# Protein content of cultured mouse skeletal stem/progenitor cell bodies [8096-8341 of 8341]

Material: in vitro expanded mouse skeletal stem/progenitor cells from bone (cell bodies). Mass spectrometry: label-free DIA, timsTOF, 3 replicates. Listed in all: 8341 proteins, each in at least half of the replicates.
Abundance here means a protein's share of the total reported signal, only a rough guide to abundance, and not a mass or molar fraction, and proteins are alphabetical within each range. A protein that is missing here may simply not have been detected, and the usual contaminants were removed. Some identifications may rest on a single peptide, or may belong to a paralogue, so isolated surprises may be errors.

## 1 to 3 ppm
  Abca2, ATP-binding cassette sub-family A member 2
  Accs, 1-aminocyclopropane-1-carboxylate synthase-like protein 1
  Adamts1, A disintegrin and metalloproteinase with thrombospondin motifs 1
  Adamtsl4, ADAMTS-like protein 4
  Adgra3, Adhesion G protein-coupled receptor A3
  Adgre4, Adhesion G protein-coupled receptor E4
  Adnp2, Activity-dependent neuroprotector homeobox protein 2
  Adra2a, Alpha-2A adrenergic receptor
  B9d2, B9 domain-containing protein 2
  Baz2b, Bromodomain adjacent to zinc finger domain protein 2B
  C1qtnf3, Complement C1q tumor necrosis factor-related protein 3
  C1rl, Complement C1r subcomponent-like protein
  Casp2, Caspase-2
  Ccdc61, Centrosomal protein CCDC61
  Cd163, Scavenger receptor cysteine-rich type 1 protein M130
  Cd69, Early activation antigen CD69
  Cgrrf1, Cell growth regulator with RING finger domain protein 1
  Chchd7, Coiled-coil-helix-coiled-coil-helix domain-containing protein 7
  Chd1l, Chromodomain-helicase-DNA-binding protein 1-like
  Cln8, Protein CLN8
  Cnksr3, Connector enhancer of kinase suppressor of ras 3
  Coa8, Cytochrome c oxidase assembly factor 8
  Csf2rb2, Interleukin-3 receptor class 2 subunit beta
  Cxcl3, C-X-C motif chemokine 3
  Cyb561d1, Probable transmembrane reductase CYB561D1
  Disc1, Disrupted in schizophrenia 1 homolog
  Dlc1, Rho GTPase-activating protein 7
  Dnajc12, DnaJ homolog subfamily C member 12
  Dnajc28, DnaJ homolog subfamily C member 28
  Ect2, Protein ECT2
  Eeig1, Early estrogen-induced gene 1 protein
  Epc2, Enhancer of polycomb homolog 2
  Fam171a2, Protein FAM171A2
  Fam210b, Protein FAM210B, mitochondrial
  Fam219b, Protein FAM219B
  Fam83h, Protein FAM83H
  Foxred2, FAD-dependent oxidoreductase domain-containing protein 2
  Fzd5, Frizzled-5
  Gpr183, G-protein coupled receptor 183
  Gstm7, Glutathione S-transferase Mu 7
  Gtf3a, Transcription factor IIIA
  Gypc, Glycophorin-C
  Hbp1, HMG box-containing protein 1
  Heph, Hephaestin
  Icam2, Intercellular adhesion molecule 2
  Ice2, Little elongation complex subunit 2
  Ifi202, Interferon-activable protein 202
  Ifitm1, Interferon-induced transmembrane protein 1
  Ift46, Intraflagellar transport protein 46 homolog
  Ift74, Intraflagellar transport protein 74 homolog
  Igdcc4, Immunoglobulin superfamily DCC subclass member 4
  Igfbp5, Insulin-like growth factor-binding protein 5
  Il18, Interleukin-18
  Il18bp, Interleukin-18-binding protein
  Il6, Interleukin-6
  Ing3, Inhibitor of growth protein 3
  Insig2, Insulin-induced gene 2 protein
  Itgb2l, Integrin beta-2-like protein
  Kansl1, KAT8 regulatory NSL complex subunit 1
  Kctd21, BTB/POZ domain-containing protein KCTD21
  Kics2, KICSTOR subunit 2
  Kif23, Kinesin-like protein KIF23
  Kifc3, Kinesin-like protein KIFC3
  Klhdc10, Kelch domain-containing protein 10
  Kmt2a, Histone-lysine N-methyltransferase 2A
  L3mbtl3, Lethal(3)malignant brain tumor-like protein 3
  Lilrb4b, Leukocyte immunoglobulin-like receptor subfamily B member 4B
  Ltbr, Tumor necrosis factor receptor superfamily member 3
  Mapkbp1, Mitogen-activated protein kinase-binding protein 1
  Met, Hepatocyte growth factor receptor
  Mettl23, Histone-arginine methyltransferase METTL23
  Mfap4, Microfibril-associated glycoprotein 4
  Mga, MAX gene-associated protein
  Mier2, Mesoderm induction early response protein 2
  Mlx, Max-like protein X
  Mmp23, Matrix metalloproteinase-23
  Mospd1, Motile sperm domain-containing protein 1
  Mppe1, Metallophosphoesterase 1
  Msantd3, Myb/SANT-like DNA-binding domain-containing protein 3
  Msantd4, Myb/SANT-like DNA-binding domain-containing protein 4
  Mtmr4, Phosphatidylinositol-3,5-bisphosphate 3-phosphatase MTMR4
  Nckap5l, Nck-associated protein 5-like
  Nectin3, Nectin-3
  Nectin4, Nectin-4
  Nhej1, Non-homologous end-joining factor 1
  Nin, Ninein
  Nipa2, Magnesium transporter NIPA2
  Nkap, NF-kappa-B-activating protein
  Nos1ap, Carboxyl-terminal PDZ ligand of neuronal nitric oxide synthase protein
  Nr2f6, Nuclear receptor subfamily 2 group F member 6
  Ntn1, Netrin-1
  Nus1, Dehydrodolichyl diphosphate synthase complex subunit Nus1
  Ogfod2, 2-oxoglutarate and iron-dependent oxygenase domain-containing protein 2
  Orai2, Protein orai-2
  P2ry2, P2Y purinoceptor 2
  Pank1, Pantothenate kinase 1
  Pcgf6, Polycomb group RING finger protein 6
  Pclaf, PCNA-associated factor
  Pdgfd, Platelet-derived growth factor D
  Pja2, E3 ubiquitin-protein ligase Praja-2
  Pla2g12a, Group XIIA secretory phospholipase A2
  Plekhh2, Pleckstrin homology domain-containing family H member 2
  Plscr2, Phospholipid scramblase 2
  Polg, DNA polymerase subunit gamma-1
  Ppip5k1, Inositol hexakisphosphate and diphosphoinositol-pentakisphosphate kinase 1
  Prodh, Proline dehydrogenase 1, mitochondrial
  Prxl2c, Peroxiredoxin-like 2C
  Q9DAY5, UPF0669 protein C6orf120 homolog
  Racgap1, Rac GTPase-activating protein 1
  Rbis, Ribosomal biogenesis factor
  Rcan3, Calcipressin-3
  Rell1, RELT-like protein 1
  Reps2, RalBP1-associated Eps domain-containing protein 2
  Scube3, Signal peptide, CUB and EGF-like domain-containing protein 3
  Sdhaf1, Succinate dehydrogenase assembly factor 1, mitochondrial
  Sergef, Secretion-regulating guanine nucleotide exchange factor
  Sfn, 14-3-3 protein sigma
  Shisa5, Protein shisa-5
  Shox2, Short stature homeobox protein 2
  Simc1, SUMO-interacting motif-containing protein 1
  Ska3, SKA complex subunit 3
  Slamf1, Signaling lymphocytic activation molecule
  Slc16a2, Monocarboxylate transporter 8
  Slc19a1, Reduced folate transporter
  Slc19a2, Thiamine transporter 1
  Slc25a28, Mitoferrin-2
  Slc35d1, Nucleotide sugar transporter SLC35D1
  Slx4, Structure-specific endonuclease subunit SLX4
  Smim19, Small integral membrane protein 19
  Smim7, Small integral membrane protein 7
  Snrnp35, U11/U12 small nuclear ribonucleoprotein 35 kDa protein
  Spc25, Kinetochore protein Spc25
  Spire1, Protein spire homolog 1
  Spring1, SREBP regulating gene protein
  Srek1ip1, Protein SREK1IP1
  Srf, Serum response factor
  Stra6l, Stimulated by retinoic acid gene 6 protein-like
  Suds3, Sin3 histone deacetylase corepressor complex component SDS3
  Tada1, Transcriptional adapter 1
  Taf11, Transcription initiation factor TFIID subunit 11
  Terf2, Telomeric repeat-binding factor 2
  Tlk1, Serine/threonine-protein kinase tousled-like 1
  Tmem106c, Transmembrane protein 106C
  Tmem127, Transmembrane protein 127
  Tmem164, Transmembrane protein 164
  Tmem208, Transmembrane protein 208
  Tmem39b, Transmembrane protein 39B
  Tmem50a, Transmembrane protein 50A
  Tnrc18, Trinucleotide repeat-containing gene 18 protein
  Tpgs2, Tubulin polyglutamylase complex subunit 2
  Trim72, Tripartite motif-containing protein 72
  Trmt2b, tRNA (uracil-5-)-methyltransferase homolog B
  Tsc22d3, TSC22 domain family protein 3
  Ufsp1, Ufm1-specific protease 1
  Ulk1, Serine/threonine-protein kinase ULK1
  Usp20, Ubiquitin carboxyl-terminal hydrolase 20
  Usp6nl, USP6 N-terminal-like protein
  Vgf, Neurosecretory protein VGF
  Wdcp, WD repeat and coiled-coil-containing protein
  Zbtb17, Zinc finger and BTB domain-containing protein 17
  Zfp120, Zinc finger protein 120
  Zfx, Zinc finger X-chromosomal protein
  Zkscan3, Zinc finger protein with KRAB and SCAN domains 3
  Znf131, Zinc finger protein 131
  Znf219, Zinc finger protein 219
  Znf24, Zinc finger protein 24
  Znf260/Znf146, Zinc finger protein 260
  Znf276, Zinc finger protein 276
  Znf467, Zinc finger protein 467
  Znf513, Zinc finger protein 513
  Znf516, Zinc finger protein 516
  Znf518a, Zinc finger protein 518A
  Znf771, Zinc finger protein 771
  Znf787, Zinc finger protein 787
  Znrf1, E3 ubiquitin-protein ligase ZNRF1
  Zzz3, ZZ-type zinc finger-containing protein 3

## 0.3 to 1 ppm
  Airim, AFG2-interacting ribosome maturation factor
  B3galnt2, UDP-GalNAc:beta-1,3-N-acetylgalactosaminyltransferase 2
  Capn9, Calpain-9
  Cbarp, Voltage-dependent calcium channel beta subunit-associated regulatory protein
  Ccdc69, Coiled-coil domain-containing protein 69
  Cd34, Hematopoietic progenitor cell antigen CD34
  Cd55, Complement decay-accelerating factor, GPI-anchored
  Ceacam1, Cell adhesion molecule CEACAM1
  Cep97, Centrosomal protein of 97 kDa
  Cerk, Ceramide kinase
  Clmp, CXADR-like membrane protein
  Csnk1g2, Casein kinase I isoform gamma-2
  Cyp2j5/Cyp2j6, Cytochrome P450 2J5
  D3Ertd751e, UPF0462 protein C4orf33 homolog
  Dgcr2, Integral membrane protein DGCR2/IDD
  Ebi3, Interleukin-27 subunit beta
  Elof1, Transcription elongation factor 1 homolog
  Fbxw4, F-box/WD repeat-containing protein 4
  Foxk2, Forkhead box protein K2
  Foxn3, Forkhead box protein N3
  Gpr35, G-protein coupled receptor 35
  Hbegf, Proheparin-binding EGF-like growth factor
  Hhipl1, HHIP-like protein 1
  Ice1, Little elongation complex subunit 1
  Il1r1, Interleukin-1 receptor type 1
  Il1rl2, Interleukin-1 receptor-like 2
  Irs2, Insulin receptor substrate 2
  Lrp10, Low-density lipoprotein receptor-related protein 10
  Lrrc8e, Volume-regulated anion channel subunit LRRC8E
  Mdm2, E3 ubiquitin-protein ligase Mdm2
  Meig1, Meiosis-expressed gene 1 protein
  Mettl25b, Methyltransferase-like protein 25B
  Ms4a4d, Membrane-spanning 4-domains subfamily A member 4D
  Myh3, Myosin-3
  Nopchap1, NOP protein chaperone 1
  Oscar, Osteoclast-associated immunoglobulin-like receptor
  Parm1, Prostate androgen-regulated mucin-like protein 1 homolog
  Pcgf2, Polycomb group RING finger protein 2
  Pglyrp2, N-acetylmuramoyl-L-alanine amidase
  Pkd1, Polycystin-1
  Plppr2, Phospholipid phosphatase-related protein type 2
  Polg2, DNA polymerase subunit gamma-2
  Prickle2, Prickle-like protein 2
  Prr11, Proline-rich protein 11
  Ptafr, Platelet-activating factor receptor
  Q9D8N1, Uncharacterized protein C11orf24 homolog
  Rad1, Cell cycle checkpoint protein RAD1
  Rspo2, R-spondin-2
  Scd1, Acyl-CoA desaturase 1
  Scmh1, Polycomb protein SCMH1
  Sel1l3, Protein sel-1 homolog 3
  Selenop, Selenoprotein P
  Slc39a10, Zinc transporter ZIP10
  Slc67a1, Solute carrier family 22 member 18
  Smoc1, SPARC-related modular calcium-binding protein 1
  Sparcl1, SPARC-like protein 1
  Spred1, Sprouty-related, EVH1 domain-containing protein 1
  Tlnrd1, Talin rod domain-containing protein 1
  Tmem143, Transmembrane protein 143
  Tmem256, Transmembrane protein 256
  Tpgs1, Tubulin polyglutamylase complex subunit 1
  Unc93a, Protein unc-93 homolog A
  Zfand2a, AN1-type zinc finger protein 2A
  Zfp62, Zinc finger protein 62

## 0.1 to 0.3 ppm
  Adamts12, A disintegrin and metalloproteinase with thrombospondin motifs 12
  Adrb2, Beta-2 adrenergic receptor
  Bend3, BEN domain-containing protein 3
  Saysd1, SAYSvFN domain-containing protein 1
  Topbp1, DNA topoisomerase 2-binding protein 1
  Zmiz2, Zinc finger MIZ domain-containing protein 2